Mekk1, isoform B (Mekk1), Drosophila melanogaster

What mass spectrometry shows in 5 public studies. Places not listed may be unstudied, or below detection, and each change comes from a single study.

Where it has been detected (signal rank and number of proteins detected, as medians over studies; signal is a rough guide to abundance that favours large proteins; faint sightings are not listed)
  prepupa: rank 1100 of 6900 (1 study)
  larva: rank 1100 of 5000 (1 study)
  S2R+ cells: rank 1400 of 4200 (1 study)

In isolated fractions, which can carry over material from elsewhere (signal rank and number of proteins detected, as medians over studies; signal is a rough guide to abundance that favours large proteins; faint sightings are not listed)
  S2 cells, lipid droplets: rank 1200 of 4100 (1 study)

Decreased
  P. entomophila infection (16 h) vs uninfected — dissected guts of adult female Drosophila melanogaster — 2× (n=5)

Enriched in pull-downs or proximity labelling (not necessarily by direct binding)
  formaldehyde crosslinked vs non-crosslinked — oligo-dT polyA+ RNA pull-downs from Drosophila S2 cells — 5.5× (n=3)